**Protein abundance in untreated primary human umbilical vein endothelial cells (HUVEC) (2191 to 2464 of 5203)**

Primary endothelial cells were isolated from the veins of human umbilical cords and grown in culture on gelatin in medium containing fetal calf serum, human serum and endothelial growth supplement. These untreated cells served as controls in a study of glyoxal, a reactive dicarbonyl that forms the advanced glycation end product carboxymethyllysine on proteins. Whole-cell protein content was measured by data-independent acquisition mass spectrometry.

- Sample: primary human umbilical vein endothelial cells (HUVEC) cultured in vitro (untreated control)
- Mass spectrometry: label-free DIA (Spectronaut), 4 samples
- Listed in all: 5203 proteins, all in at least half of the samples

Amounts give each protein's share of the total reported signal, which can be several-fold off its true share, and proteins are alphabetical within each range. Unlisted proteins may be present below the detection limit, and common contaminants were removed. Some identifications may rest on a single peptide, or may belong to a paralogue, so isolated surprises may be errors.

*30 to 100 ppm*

| gene | description |
| --- | --- |
| AASDHPPT | L-aminoadipate-semialdehyde dehydrogenase-phosphopantetheinyl transferase |
| ACOX3 | Peroxisomal acyl-coenzyme A oxidase 3 |
| ACTR10 | Actin-related protein 10 |
| ADAM10 | Disintegrin and metalloproteinase domain-containing protein 10 |
| ADD3 | Gamma-adducin |
| AIP | AH receptor-interacting protein |
| ALCAM | CD166 antigen |
| ALG6 | Dolichyl pyrophosphate Man9GlcNAc2 alpha-1,3-glucosyltransferase |
| ANKHD1 | Ankyrin repeat and KH domain-containing protein 1 |
| ANKRD17 | Ankyrin repeat domain-containing protein 17 |
| APLP2 | Amyloid beta precursor like protein 2 |
| APOD | Apolipoprotein D |
| ARF6 | ADP-ribosylation factor 6 |
| ARFGAP1 | ADP-ribosylation factor GTPase-activating protein 1 |
| ARGLU1 | Arginine and glutamate-rich protein 1 |
| ARL2 | ADP-ribosylation factor-like protein 2 |
| ARSA | Arylsulfatase A |
| ARVCF | Splicing regulator ARVCF |
| ATP5MK | ATP synthase F(0) complex subunit k, mitochondrial |
| ATP6V1F | V-type proton ATPase subunit F |
| AVEN | Cell death regulator Aven |
| BCAT2 | Branched-chain-amino-acid aminotransferase, mitochondrial |
| BCL2L13 | Bcl-2-like protein 13 |
| BCS1L | Mitochondrial chaperone BCS1 |
| BMS1 | Ribosome biogenesis protein BMS1 homolog |
| BPGM | Bisphosphoglycerate mutase |
| BPNT1 | 3'(2'),5'-bisphosphate nucleotidase 1 |
| BPNT2 | Golgi-resident adenosine 3',5'-bisphosphate 3'-phosphatase |
| BYSL | Bystin |
| CAND2 | Cullin-associated NEDD8-dissociated protein 2 |
| CCDC124 | Coiled-coil domain-containing protein 124 |
| CCDC168 | Leucine-rich repeat transmembrane protein CCDC168 |
| CCDC22 | Coiled-coil domain-containing protein 22 |
| CCDC6 | Coiled-coil domain-containing protein 6 |
| CDK5RAP3 | CDK5 regulatory subunit-associated protein 3 |
| CEMIP2 | Cell surface hyaluronidase CEMIP2 |
| CFAP20 | Cilia- and flagella-associated protein 20 |
| CGNL1 | Cingulin-like protein 1 |
| CHCHD3 | MICOS complex subunit MIC19 |
| CHIC2 | Cysteine-rich hydrophobic domain-containing protein 2 |
| CHID1 | Chitinase domain-containing protein 1 |
| CHMP1A | Charged multivesicular body protein 1a |
| CIP2A | Protein CIP2A |
| CLASP1 | CLIP-associating protein 1 |
| CLIP2 | CAP-Gly domain-containing linker protein 2 |
| CLN5 | Bis(monoacylglycero)phosphate synthase CLN5 |
| CLPB | Mitochondrial disaggregase |
| CLPP | ATP-dependent Clp protease proteolytic subunit, mitochondrial |
| CMTR1 | Cap-specific mRNA (nucleoside-2'-O-)-methyltransferase 1 |
| CNOT11 | CCR4-NOT transcription complex subunit 11 |
| CNTNAP1 | Contactin-associated protein 1 |
| COASY | Bifunctional coenzyme A synthase |
| COG5 | Conserved oligomeric Golgi complex subunit 5 |
| COL12A1 | Collagen alpha-1(XII) chain |
| COX6B1 | Cytochrome c oxidase subunit 6B1 |
| CSNK1A1 | Casein kinase I isoform alpha |
| CTSL | Procathepsin L |
| CUL5 | Cullin-5 |
| CYB5R1 | NADH-cytochrome b5 reductase 1 |
| CZIB | CXXC motif containing zinc binding protein |
| DARS2 | Aspartate--tRNA ligase, mitochondrial |
| DCK | Deoxycytidine kinase |
| DCPS | m7GpppX diphosphatase |
| DCTN4 | Dynactin subunit 4 |
| DCTPP1 | dCTP pyrophosphatase 1 |
| DDX27 | Probable ATP-dependent RNA helicase DDX27 |
| DENR | Density-regulated protein |
| DERA | Deoxyribose-phosphate aldolase |
| DGKA | Diacylglycerol kinase alpha |
| DNASE2 | Deoxyribonuclease-2-alpha |
| DNMBP | Dynamin-binding protein |
| DNPEP | Aspartyl aminopeptidase |
| DOCK1 | Dedicator of cytokinesis protein 1 |
| DPH5 | Diphthine methyl ester synthase |
| DPY30 | Protein dpy-30 homolog |
| ECI1 | Enoyl-CoA delta isomerase 1, mitochondrial |
| EEFSEC | Selenocysteine-specific elongation factor |
| EIF2B3 | Translation initiation factor eIF2B subunit gamma |
| ELOVL1 | Very long chain fatty acid elongase 1 |
| EMC2 | ER membrane protein complex subunit 2 |
| ENOPH1 | Enolase-phosphatase E1 |
| ENSA | Alpha-endosulfine |
| EPHB2 | Ephrin type-B receptor 2 |
| ERGIC1 | Endoplasmic reticulum-Golgi intermediate compartment protein 1 |
| EXOC2 | Exocyst complex component 2 |
| EXOC4 | Exocyst complex component 4 |
| FAH | Fumarylacetoacetase |
| FAM107B | Protein FAM107B |
| FAM114A2 | Protein FAM114A2 |
| FAM50A | Protein FAM50A |
| FAM98B | Protein FAM98B |
| FGD5 | FYVE, RhoGEF and PH domain-containing protein 5 |
| FIS1 | Mitochondrial fission 1 protein |
| FKBP8 | Peptidyl-prolyl cis-trans isomerase FKBP8 |
| FNDC3B | Fibronectin type III domain-containing protein 3B |
| FTH1 | Ferritin heavy chain |
| GALNS | N-acetylgalactosamine-6-sulfatase |
| GBP1 | Guanylate-binding protein 1 |
| GFUS | GDP-L-fucose synthase |
| GLCE | D-glucuronyl C5-epimerase |
| GLT8D1 | Glycosyltransferase 8 domain-containing protein 1 |
| GMFB | Glia maturation factor beta |
| GOLM1 | Golgi membrane protein 1 |
| GOSR1 | Golgi SNAP receptor complex member 1 |
| GPD1L | Glycerol-3-phosphate dehydrogenase 1-like protein |
| GRSF1 | G-rich sequence factor 1 |
| GYG1 | Glycogenin-1 |
| HAT1 | Histone acetyltransferase type B catalytic subunit |
| HECTD1 | E3 ubiquitin-protein ligase HECTD1 |
| HERVK_113/ERVK-8/ERVK-25/… | Endogenous retrovirus group K member 113 Pol protein |
| HGH1 | Protein HGH1 homolog |
| HMGCL | Hydroxymethylglutaryl-CoA lyase, mitochondrial |
| HNRNPLL | Heterogeneous nuclear ribonucleoprotein L-like |
| HTT | Huntingtin |
| IBA57 | Iron-sulfur cluster assembly factor IBA57, mitochondrial |
| IDH3B | Isocitrate dehydrogenase [NAD] subunit beta, mitochondrial |
| IMPA1 | Inositol monophosphatase 1 |
| INPP5K | Inositol polyphosphate 5-phosphatase K |
| INTS3 | Integrator complex subunit 3 |
| IRGQ | Immunity-related GTPase family Q protein |
| ISYNA1 | Inositol-3-phosphate synthase 1 |
| ITGB4 | Integrin beta-4 |
| ITGB5 | Integrin beta-5 |
| ITPA | Inosine triphosphate pyrophosphatase |
| KLC2 | Kinesin light chain 2 |
| LGMN | Legumain |
| LIMS1 | LIM and senescent cell antigen-like-containing domain protein 1 |
| LMF2 | Lipase maturation factor 2 |
| LPCAT1 | Lysophosphatidylcholine acyltransferase 1 |
| LSM4 | U6 snRNA-associated Sm-like protein LSm4 |
| LSM5 | U6 snRNA-associated Sm-like protein LSm5 |
| LSM6 | U6 snRNA-associated Sm-like protein LSm6 |
| MAGT1 | Dolichyl-diphosphooligosaccharide--protein glycosyltransferase subunit MAGT1 |
| MGST1 | Microsomal glutathione S-transferase 1 |
| MMP1 | Interstitial collagenase |
| MMUT | Methylmalonyl-CoA mutase, mitochondrial |
| MOB1A | MOB kinase activator 1A |
| MRPL21 | Large ribosomal subunit protein bL21m |
| MRPL28 | Large ribosomal subunit protein bL28m |
| MRPL39 | Large ribosomal subunit protein mL39 |
| MRPL46 | Large ribosomal subunit protein mL46 |
| MRPS2 | Small ribosomal subunit protein uS2m |
| MRPS22 | Small ribosomal subunit protein mS22 |
| MRPS23 | Small ribosomal subunit protein mS23 |
| MRPS5 | Small ribosomal subunit protein uS5m |
| MRPS9 | Small ribosomal subunit protein uS9m |
| MSH2 | DNA mismatch repair protein Msh2 |
| MYO1B | Unconventional myosin-Ib |
| NAA50 | N-alpha-acetyltransferase 50 |
| NDUFA12 | NADH dehydrogenase [ubiquinone] 1 alpha subcomplex subunit 12 |
| NDUFA4 | Cytochrome c oxidase subunit NDUFA4 |
| NDUFA5 | NADH dehydrogenase [ubiquinone] 1 alpha subcomplex subunit 5 |
| NDUFB5 | NADH dehydrogenase [ubiquinone] 1 beta subcomplex subunit 5, mitochondrial |
| NDUFS4 | NADH dehydrogenase [ubiquinone] iron-sulfur protein 4, mitochondrial |
| NDUFS8 | NADH dehydrogenase [ubiquinone] iron-sulfur protein 8, mitochondrial |
| NECAP2 | Adaptin ear-binding coat-associated protein 2 |
| NECTIN2 | Nectin-2 |
| NELFB | Negative elongation factor B |
| NF2 | Merlin |
| NUBP2 | Cytosolic Fe-S cluster assembly factor NUBP2 |
| NUP153 | Nuclear pore complex protein Nup153 |
| NUP62 | Nuclear pore glycoprotein p62 |
| OGT | UDP-N-acetylglucosamine--peptide N-acetylglucosaminyltransferase 110 kDa subunit |
| OPTN | Optineurin |
| OSBPL8 | Oxysterol-binding protein-related protein 8 |
| PAF1 | RNA polymerase II-associated factor 1 homolog |
| PALM | Paralemmin-1 |
| PANK2 | Pantothenate kinase 2, mitochondrial |
| PARVB | Beta-parvin |
| PCBD1 | Pterin-4-alpha-carbinolamine dehydratase |
| PDPR | Pyruvate dehydrogenase phosphatase regulatory subunit, mitochondrial |
| PEF1 | Peflin |
| PGP | Glycerol-3-phosphate phosphatase |
| PHF5A | PHD finger-like domain-containing protein 5A |
| PIGS | GPI-anchor transamidase component PIGS |
| PLRG1 | Pleiotropic regulator 1 |
| PLXNB2 | Plexin-B2 |
| PNPO | Pyridoxine-5'-phosphate oxidase |
| POGZ | Pogo transposable element with ZNF domain |
| POLR1C | DNA-directed RNA polymerases I and III subunit RPAC1 |
| PPID | Peptidyl-prolyl cis-trans isomerase D |
| PPIL1 | Peptidyl-prolyl cis-trans isomerase-like 1 |
| PPP1R10 | Serine/threonine-protein phosphatase 1 regulatory subunit 10 |
| PPP1R12C | Protein phosphatase 1 regulatory subunit 12C |
| PPP1R8 | Nuclear inhibitor of protein phosphatase 1 |
| PPP4R3A | Serine/threonine-protein phosphatase 4 regulatory subunit 3A |
| PPP6C | Serine/threonine-protein phosphatase 6 catalytic subunit |
| PRPF4 | U4/U6 small nuclear ribonucleoprotein Prp4 |
| PRRC2A | Protein PRRC2A |
| PSMF1 | Proteasome inhibitor PI31 subunit |
| PTMS | Parathymosin |
| PTPRE | Receptor-type tyrosine-protein phosphatase epsilon |
| PTPRF | Receptor-type tyrosine-protein phosphatase F |
| PUM1 | Pumilio homolog 1 |
| PWP1 | Periodic tryptophan protein 1 homolog |
| PWP2 | Periodic tryptophan protein 2 homolog |
| PYCR2 | Pyrroline-5-carboxylate reductase 2 |
| RAB11FIP5 | Rab11 family-interacting protein 5 |
| RAB13 | Ras-related protein Rab-13 |
| RABEP2 | Rab GTPase-binding effector protein 2 |
| RABL6 | Rab-like protein 6 |
| RAD21 | Double-strand-break repair protein rad21 homolog |
| RAD23A | UV excision repair protein RAD23 homolog A |
| RBM42 | RNA-binding protein 42 |
| RFC5 | Replication factor C subunit 5 |
| RIGI | Antiviral innate immune response receptor RIG-I |
| RILPL1 | RILP-like protein 1 |
| RNF20 | E3 ubiquitin-protein ligase BRE1A |
| RPA3 | Replication protein A 14 kDa subunit |
| RPAP3 | RNA polymerase II-associated protein 3 |
| RPL7L1 | Ribosomal protein uL30-like |
| RPS27 | Small ribosomal subunit protein eS27 |
| RPS29 | Small ribosomal subunit protein uS14 |
| RPS6KA3 | Ribosomal protein S6 kinase alpha-3 |
| RRP1B | Ribosomal RNA processing protein 1 homolog B |
| RYR2 | Ryanodine receptor 2 |
| SAMD9 | Sterile alpha motif domain-containing protein 9 |
| SCAMP3 | Secretory carrier-associated membrane protein 3 |
| SCO1 | Protein SCO1 homolog, mitochondrial |
| SCYL1 | N-terminal kinase-like protein |
| SENP3 | Sentrin-specific protease 3 |
| SF3B6 | Splicing factor 3B subunit 6 |
| SH3BP4 | SH3 domain-binding protein 4 |
| SLC16A1 | Monocarboxylate transporter 1 |
| SLC1A5 | Neutral amino acid transporter B(0) |
| SLC38A10 | Solute carrier family 38 member 10 |
| SMCHD1 | Structural maintenance of chromosomes flexible hinge domain-containing protein 1 |
| SPART | Spartin |
| SPCS1 | Signal peptidase complex subunit 1 |
| SPR | Sepiapterin reductase |
| SREK1 | Splicing regulatory glutamine/lysine-rich protein 1 |
| SRPK2 | SRSF protein kinase 2 |
| SRSF5 | Serine/arginine-rich splicing factor 5 |
| STAG2 | Cohesin subunit SA-2 |
| STAT6 | Signal transducer and activator of transcription 6 |
| SULF1 | Extracellular sulfatase Sulf-1 |
| SUMO3 | Small ubiquitin-related modifier 3 |
| SYNJ2BP | Synaptojanin-2-binding protein |
| TANC1 | Protein TANC1 |
| TBC1D4 | TBC1 domain family member 4 |
| TBCE | Tubulin-specific chaperone E |
| TGFBRAP1 | Transforming growth factor-beta receptor-associated protein 1 |
| THOC1 | THO complex subunit 1 |
| THUMPD1 | THUMP domain-containing protein 1 |
| TM9SF4 | Transmembrane 9 superfamily member 4 |
| TMEM120A | Transmembrane protein 120A |
| TMEM165 | Putative divalent cation/proton antiporter TMEM165 |
| TOMM20 | Mitochondrial import receptor subunit TOM20 homolog |
| TOMM34 | Mitochondrial import receptor subunit TOM34 |
| TOR1A | Torsin-1A |
| TRA2A | Transformer-2 protein homolog alpha |
| TRIM22 | E3 ubiquitin-protein ligase TRIM22 |
| TRIP6 | Thyroid receptor-interacting protein 6 |
| TSNAX | Translin-associated protein X |
| TST | Thiosulfate sulfurtransferase |
| TUBA4A | Tubulin alpha-4A chain |
| TXNDC9 | Thioredoxin domain-containing protein 9 |
| UBE2R2 | Ubiquitin-conjugating enzyme E2 R2 |
| UBLCP1 | Ubiquitin-like domain-containing CTD phosphatase 1 |
| UBXN4 | UBX domain-containing protein 4 |
| UGT2B17 | UDP-glucuronosyltransferase 2B17 |
| UQCRQ | Cytochrome b-c1 complex subunit 8 |
| USP10 | Ubiquitin carboxyl-terminal hydrolase 10 |
| USP48 | Ubiquitin carboxyl-terminal hydrolase 48 |
| VAC14 | Protein VAC14 homolog |
| VAPB | Vesicle-associated membrane protein-associated protein B/C |
| VIRMA | Protein virilizer homolog |
| VPS36 | Vacuolar protein-sorting-associated protein 36 |
| VTI1B | Vesicle transport through interaction with t-SNAREs homolog 1B |
| WBP11 | WW domain-binding protein 11 |
| WDR12 | Ribosome biogenesis protein WDR12 |
| WDR44 | WD repeat-containing protein 44 |
| YTHDF2 | YTH domain-containing family protein 2 |
| ZNF638 | Zinc finger protein 638 |